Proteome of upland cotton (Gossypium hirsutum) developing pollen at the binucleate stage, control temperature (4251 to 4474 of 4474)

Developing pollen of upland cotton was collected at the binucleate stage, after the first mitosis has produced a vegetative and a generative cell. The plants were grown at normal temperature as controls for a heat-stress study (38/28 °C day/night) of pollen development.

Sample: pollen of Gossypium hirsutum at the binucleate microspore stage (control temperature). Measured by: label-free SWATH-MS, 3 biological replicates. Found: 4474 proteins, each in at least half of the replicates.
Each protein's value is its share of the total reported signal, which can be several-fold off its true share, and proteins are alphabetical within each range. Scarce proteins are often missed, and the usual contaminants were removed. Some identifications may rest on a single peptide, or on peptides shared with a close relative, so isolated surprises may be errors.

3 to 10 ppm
- A0A1U8IR80
- A0A1U8JB06
- A0A1U8MBJ6
- A0A1U8MF14
- A0A1U8MTZ4
- A0A1U8PD27
- LOC107886867 (Mitochondrial import receptor subunit TOM40-1) [A0A1U8HK66]
- LOC107889017 (Syntaxin-61) [A0A1U8HZI5]
- LOC107890528 (DRBM domain-containing protein) [A0A1U8HWS9]
- LOC107892032 (Cleavage stimulating factor 64) [A0A1U8I2L3]
- LOC107893443 (Probable sugar phosphate/phosphate translocator At5g25400) [A0A1U8I6R3]
- LOC107897443 (Nascent polypeptide-associated complex subunit beta) [A0A1U8IJV7]
- LOC107899697 (Large ribosomal subunit protein mL54) [A0A1U8IS86]
- LOC107903474 (Acetolactate synthase small subunit 2, chloroplastic) [A0A1U8J9Y0]
- LOC107903784 (ATP-dependent Clp protease adapter protein CLPS1, chloroplastic) [A0A1U8J547]
- LOC107905088 (Cytochrome c oxidase subunit 6b-1) [A0A1U8JEK3]
- LOC107905868 (Chlorophyll a-b binding protein, chloroplastic) [A0A1U8JCU4]
- LOC107907162 (IAA-amino acid hydrolase ILR1-like 4) [A0A1U8JHZ1]
- LOC107909640 (alpha,alpha-trehalose-phosphate synthase (UDP-forming)) [A0A1U8JR41]
- LOC107911278 (Pectinesterase inhibitor domain-containing protein) [A0A1U8JWI2]
- LOC107912556 (Nuclear pore complex protein NUP62) [A0A1U8K198]
- LOC107916198 (Major strawberry allergen Fra a 1-3) [A0A1U8KED8]
- LOC107918812 (Photosynthetic NDH subunit of lumenal location 2, chloroplastic) [A0A1U8KSB7]
- LOC107924534 (60S ribosomal protein L13a-4) [A0A1U8L7D6]
- LOC107925655 (Serine/threonine-protein phosphatase) [A0A1U8LFC3]
- LOC107926824 (GRF1-interacting factor 1 isoform X1) [A0A1U8LJ83]
- LOC107929254 (Protein AGENET DOMAIN (AGD)-CONTAINING P1) [A0A1U8LSC6]
- LOC107930744 (Protein TONNEAU 1b) [A0A1U8LX18]
- LOC107933244 (Chaperone protein dnaJ 49) [A0A1U8M263]
- LOC107933623 (Snakin-2 isoform X1) [A0A1U8M762]
- LOC107937951 (Exosome complex exonuclease RRP46 homolog) [A0A1U8MI31]
- LOC107945204 (30-kDa cleavage and polyadenylation specificity factor 30 isoform X1) [A0A1U8N6I4]
- LOC107948269 (Ran-binding protein 1 homolog a) [A0A1U8M7R0]
- LOC107950240 (Ras-related protein Rab11C isoform X1) [A0A1U8NR39]
- LOC107953666 (40S ribosomal protein S20-2) [A0A1U8NZY8]
- LOC107953812 (Class V chitinase) [A0A1U8P0G9]
- LOC107954744 (Chlorophyll a-b binding protein, chloroplastic) [A0A1U8P6G4]
- LOC107954949 (Heat shock protein 90-6, mitochondrial) [A0A1U8P4I3]
- LOC107957609 (Vacuolar proton pump subunit B) [A0A1U8PBX6]
- LOC107962338 (sarcosine oxidasee (formaldehyde-forming)) [A0A1U8PSM7]

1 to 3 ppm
- A0A1U8HI02
- A0A1U8HI05
- A0A1U8HUJ5
- A0A1U8I7S3
- A0A1U8IWK0
- A0A1U8JL19
- A0A1U8K2K0
- A0A1U8KXK4
- A0A1U8LVP9
- A0A1U8M5Q2
- A0A1U8MJH6
- A0A1U8N0I7
- A0A1U8N2I6
- A0A1U8NHL9
- A0A1U8NQY1
- A0A1U8P4C2
- A0A1U8P728
- A0A1U8PA79
- A0A1U8PLJ3
- A0A1U8PMU3
- A0A1U8PSC0
- A0A1U8Q057
- A0A3Q7ZZ41
- GhPIP2;4 (Aquaporin PIP24) [D8FSK3]
- LOC107887365 (Nodulin-like protein) [I0B682]
- LOC107888432 (Photosynthetic NDH subunit of subcomplex B 2, chloroplastic) [A0A1U8HPS5]
- LOC107890867 (Annexin) [A0A1U8I5D0]
- LOC107891005 (Uncharacterized protein isoform X1) [A0A1U8HYP8]
- LOC107891322 (Uncharacterized protein) [A0A1U8HZZ0]
- LOC107891394 (Uncharacterized protein) [A0A1U8I626]
- LOC107891924 (HECT-type E3 ubiquitin transferase) [A0A1U8I279]
- LOC107896026 (Serine/threonine-protein kinase BLUS1) [A0A1U8ILG1]
- LOC107896355 (Cell division protein FtsZ homolog 2-1, chloroplastic isoform X2) [A0A1U8IME1]
- LOC107897297 (Translocon-associated protein subunit beta) [A0A1U8IJA8]
- LOC107898632 (Proteasome subunit beta) [A0A1U8IUN3]
- LOC107899075 (Probable ribosomal protein S11, mitochondrial) [A0A1U8IPW3]
- LOC107900816 (LOW QUALITY PROTEIN: GTPase LSG1-2) [A0A1U8IVD7]
- LOC107904245 (Exocyst complex component Sec8) [A0A1U8JCT0]
- LOC107904364 (Large ribosomal subunit protein bL9c) [A0A1U8JD79]
- LOC107904771 (Transmembrane protein) [A0A1U8J8S9]
- LOC107905081 (Uncharacterized protein isoform X2) [A0A1U8JA09]
- LOC107905809 (Alpha-1,4 glucan phosphorylase) [A0A1U8JCM1]
- LOC107906055 (U6 snRNA-associated Sm-like protein LSm1) [A0A1U8JDP5]
- LOC107906466 (Pleiotropic drug resistance protein 1) [A0A1U8JF99]
- LOC107907301 (Protein TIFY) [A0A1U8JIK6]
- LOC107908127 (Acetate/butyrate--CoA ligase AAE7, peroxisomal) [A0A1U8JKQ8]
- LOC107908555 (Ras-related protein RABA2a) [A0A1U8JLT0]
- LOC107909001 (Ferredoxin-thioredoxin reductase, variable chain) [A0A1U8JNJ6]
- LOC107909614 (Non-functional NADPH-dependent codeinone reductase 2) [A0A1U8JR30]
- LOC107910526 (Novel plant SNARE 13) [A0A1U8JYQ5]
- LOC107910598 (Pumilio homolog 5) [A0A1U8JUQ5]
- LOC107911820 (chorismate mutase) [A0A1U8K3S4]
- LOC107912354 (Afadin- and alpha-actinin-binding protein isoform X2) [A0A1U8K547]
- LOC107912675 (60S ribosomal protein L18a) [A0A1U8K1R1]
- LOC107912817 (Ferredoxin--NADP reductase, chloroplastic) [A0A1U8K297]
- LOC107912843 (La-related protein 1C) [A0A1U8K6S6]
- LOC107913447 (Tubulin-folding cofactor C) [A0A1U8K4X1]
- LOC107913663 (glutathione transferase) [A0A1U8K5Q3]
- LOC107913697 (Protein RRP6-like 2) [A0A1U8K5Q4]
- LOC107913776 (DNA replication licensing factor MCM3) [A0A1U8KB76]
- LOC107914078 (Uncharacterized protein) [A0A1U8KBG3]
- LOC107914591 (60S ribosomal protein L5) [A0A1U8K957]
- LOC107915126 (Histone H1) [A0A1U8KFM1]
- LOC107916785 (Cell division control protein 2 homolog D) [A0A1U8KGQ5]
- LOC107916806 (Translation initiation factor eIF2B subunit delta) [A0A1U8KL21]
- LOC107917837 (Isopentenyl-diphosphate delta-isomerase) [A0A1U8KPM6]
- LOC107918029 (Protein ESSENTIAL FOR POTEXVIRUS ACCUMULATION 1 isoform X1) [A0A1U8KKF9]
- LOC107918407 (Uncharacterized protein) [A0A1U8KLW9]
- LOC107920143 (Zinc finger CCCH domain-containing protein 37 isoform X1) [A0A1U8KVU6]
- LOC107920255 (WD40 repeat-containing protein SMU1) [A0A1U8KX70]
- LOC107920262 (ATP-dependent Clp protease ATP-binding subunit CLPT2, chloroplastic) [A0A1U8KSD0]
- LOC107920497 (Ubiquitin receptor RAD23) [A0A1U8KTF2]
- LOC107920746 (Eukaryotic translation initiation factor NCBP) [A0A1U8KUE8]
- LOC107920828 (Uncharacterized protein) [A0A1U8KZI4]
- LOC107921798 (Uncharacterized protein) [A0A1U8L289]
- LOC107922504 (5-formyltetrahydrofolate cyclo-ligase-like protein COG0212) [A0A1U8L097]
- LOC107922595 (40S ribosomal protein S8) [A0A1U8L483]
- LOC107923819 (Vacuolar proton pump subunit B) [A0A1U8L4B6]
- LOC107923952 (Actin-related protein 2/3 complex subunit 5) [A0A1U8L936]
- LOC107924373 (Regulator of nonsense transcripts UPF3 isoform X3) [A0A1U8LA77]
- LOC107924820 (Photosystem I assembly factor PSA3, chloroplastic) [A0A1U8LC27]
- LOC107925138 (Sm protein B) [A0A1U8L9C3]
- LOC107926033 (Titin homolog isoform X2) [A0A1U8LGJ2]
- LOC107926271 (Calmodulin-binding protein 60 B) [A0A1U8LD79]
- LOC107926839 (AT-hook motif nuclear-localized protein) [A0A1U8LJB4]
- LOC107926886 (SWR1-complex protein 4 isoform X2) [A0A1U8LIQ4]
- LOC107927097 (Transcription initiation factor TFIID subunit 15b) [A0A1U8LG36]
- LOC107927812 (Transferase At1g60990, chloroplastic) [A0A1U8LML9]
- LOC107928222 (Mediator of RNA polymerase II transcription subunit 27) [A0A1U8LJZ6]
- LOC107928335 (Nascent polypeptide-associated complex subunit beta) [A0A1U8LK84]
- LOC107928581 (Preprotein translocase subunit SECE1) [A0A1U8LPD8]
- LOC107928811 (Photosystem II repair protein PSB27-H1, chloroplastic) [A0A1U8LLT6]
- LOC107929544 (CLP protease regulatory subunit CLPX1, mitochondrial isoform X5) [A0A1U8LST9]
- LOC107929922 (Protein FATTY ACID EXPORT 2, chloroplastic) [A0A1U8LUP3]
- LOC107930044 (Superoxide dismutase copper chaperone) [A0A1U8LV34]
- LOC107930054 (Thylakoid lumenal 15 kDa protein 1, chloroplastic) [A0A1U8LUJ8]
- LOC107930365 (dynamin GTPase) [A0A1U8LW65]
- LOC107930432 (7-dehydrocholesterol reductase) [Q2QCX7]
- LOC107931017 (Golgin candidate 2) [A0A1U8LUM9]
- LOC107931337 (AT-hook motif nuclear-localized protein) [A0A1U8LZ60]
- LOC107932241 (LOW QUALITY PROTEIN: oligouridylate-binding protein 1) [A0A1U8LYT2]
- LOC107932403 (Ubiquitin receptor RAD23) [A0A1U8M2J4]
- LOC107932815 (Transmembrane protein) [A0A1U8M0T9]
- LOC107932901 (Uncharacterized protein) [A0A1U8M145]
- LOC107934003 (GBF-interacting protein 1-like isoform X2) [A0A1U8M8G2]
- LOC107934089 (Protein transport protein sec16) [A0A1U8M535]
- LOC107934208 (Protein TONNEAU 1a) [A0A1U8M946]
- LOC107934860 (Zerumbone synthase) [A0A1U8M7S6]
- LOC107935376 (Beta-glucosidase 46 isoform X1) [A0A1U8MD17]
- LOC107936009 (4-coumarate--CoA ligase-like 7) [A0A1U8MBI0]
- LOC107937089 (Protein transport protein Sec61 subunit gamma-like) [A0A1U8MF53]
- LOC107937305 (Yippee domain-containing protein) [A0A1U8MFV0]
- LOC107937420 (Leucine carboxyl methyltransferase 1 homolog) [A0A1U8MJP0]
- LOC107937603 (Rhomboid-like protein 19) [A0A1U8MK78]
- LOC107937941 (Centromere protein O isoform X1) [A0A1U8MI21]
- LOC107939311 (Triose phosphate/phosphate translocator, non-green plastid, chloroplastic isoform X2) [A0A1U8MMR2]
- LOC107939360 (26S proteasome non-ATPase regulatory subunit 1 homolog) [A0A1U8MMY0]
- LOC107939655 (ISWI chromatin-remodeling complex ATPase CHR11) [A0A1U8MSI3]
- LOC107940261 (Probable arabinosyltransferase ARAD1) [A0A1U8MUF4]
- LOC107942537 (Chaperone protein dnaJ 13) [A0A1U8N1K5]
- LOC107943609 (Uncharacterized protein LOC107943609) [A0A1U8N1E9]
- LOC107945230 (Uncharacterized protein isoform X1) [A0A1U8N6P2]
- LOC107945247 (SUPPRESSOR OF ABI3-5 isoform X4) [A0A1U8NA42]
- LOC107945253 (Uncharacterized protein isoform X2) [A0A1U8NA52]
- LOC107946070 (O-methyltransferase 1, chloroplastic) [A0A1U8NCS1]
- LOC107946084 (WD repeat-containing protein GTS1) [A0A1U8N9V0]
- LOC107946711 (ATP synthase subunit delta', mitochondrial) [C6GFP4]
- LOC107946892 (LOW QUALITY PROTEIN: probable beta-1,4-xylosyltransferase IRX10L) [A0A1U8NFY0]
- LOC107947269 (Plastid division protein PDV1) [A0A1U8NEB3]
- LOC107947319 (Heat shock protein 83) [A0A1U8NHW4]
- LOC107949224 (Protein FAR1-RELATED SEQUENCE) [A0A1U8NK25]
- LOC107949231 (RING-type E3 ubiquitin transferase) [A0A1U8NKD8]
- LOC107950355 (Cytochrome b5) [A0A1U8NNW0]
- LOC107950603 (Glycosyltransferase) [A0A1U8NPQ0]
- LOC107950658 (Mediator of RNA polymerase II transcription subunit 26) [A0A1U8NST4]
- LOC107950662 (Protein ROOT HAIR DEFECTIVE 3 homolog) [A0A1U8NPX2]
- LOC107950772 (RNA polymerase II transcriptional coactivator KELP) [A0A1U8NTD0]
- LOC107951608 (RNA helicase) [A0A1U8NT89]
- LOC107953543 (Uncharacterized protein isoform X1) [A0A1U8P2D8]
- LOC107953790 (Nucleoid-associated protein At4g30620, chloroplastic) [A0A1U8P3B5]
- LOC107953946 (Expansin) [A0A1U8P0Z3]
- LOC107954710 (Zinc finger CCCH domain-containing protein 3) [A0A1U8P6I2]
- LOC107955246 (Uncharacterized protein isoform X1) [A0A1U8P5H6]
- LOC107955298 (Epidermal growth factor receptor substrate 15-like 1) [A0A1U8P8F7]
- LOC107957362 (Coiled-coil domain-containing protein 12) [A0A1U8PAZ5]
- LOC107958261 (Uncharacterized protein LOC107958261) [A0A1U8PE49]
- LOC107958738 (60S ribosomal protein L31 isoform X2) [A0A1U8PFS0]
- LOC107958831 (Pectinesterase inhibitor 3) [A0A1U8PJ24]
- LOC107958961 (Probable sugar phosphate/phosphate translocator At4g32390) [A0A1U8PJA4]
- LOC107959377 (Flagellar radial spoke protein 5 isoform X1) [A0A1U8PI87]
- LOC107959851 (Carbonic anhydrase) [A0A1U8PMD8]
- LOC107959905 (Protein SIEVE ELEMENT OCCLUSION B) [A0A1U8PK47]
- LOC107961921 (GDSL esterase/lipase At5g33370) [A0A1U8PT89]
- LOC107962112 (DNA-directed RNA polymerases IV and V subunit 4) [A0A1U8PRN9]
- LOC107962605 (Methyl-CpG-binding domain-containing protein 11) [A0A1U8PTQ6]
- LOC107963408 (DUF3444 domain-containing protein) [A0A1U8PW96]
- LTP7 (Non-specific lipid-transfer protein) [U5HUL7]
- petA (Cytochrome f) [H9LG32]
- U5HTS8

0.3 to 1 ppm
- A0A1U8IX03
- A0A1U8MSM9
- A0A1U8NLJ9
- A0A1U8NSA9
- LOC107890446 (starch synthase) [A0A1U8I3S0]
- LOC107907129 (non-specific serine/threonine protein kinase) [A0A1U8JHS7]
- LOC107908556 (Ras-related protein RABD1-like) [A0A1U8JLU1]
- LOC107912414 (Isoamylase 2, chloroplastic-like) [A0A1U8K0L0]
- LOC107913370 (Probable plastid-lipid-associated protein 12, chloroplastic isoform X1) [A0A1U8K913]
- LOC107915913 (Protein DMP2) [A0A1U8KDL4]
- LOC107918493 (Uncharacterized protein isoform X4) [A0A1U8KRB9]
- LOC107922054 (Zinc finger CCCH domain-containing protein 17) [A0A1U8L1Z7]
- LOC107922717 (Uncharacterized protein) [A0A1U8L166]
- LOC107925236 (Clathrin light chain) [A0A1U8LDD2]
- LOC107932255 (O-acyltransferase) [A0A1U8LYU6]
- LOC107933306 (Translocase of chloroplast 159, chloroplastic) [A0A1U8M613]
- LOC107945476 (Protein Mpv17) [A0A1U8N7P1]
- LOC107955238 (Uncharacterized protein) [A0A1U8P5G0]
- LOC107959255 (FHA domain-containing protein) [A0A1U8PKL6]
- LOC107962752 (Elongation factor Ts, mitochondrial) [A0A1U8PWT3]
- MPK28 (mitogen-activated protein kinase) [A0A0A7RAS9]
- TPS1 ((+)-delta-cadinene synthase) [K7PRF2]

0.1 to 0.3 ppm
- LOC107901956 (ATP synthase gamma chain, chloroplastic) [A0A1U8IZW1]
- LOC107915278 (Calvin cycle protein CP12-3, chloroplastic) [A0A1U8KG48]

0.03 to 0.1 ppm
- LOC107948928 (GrpE protein homolog) [A0A1U8NME4]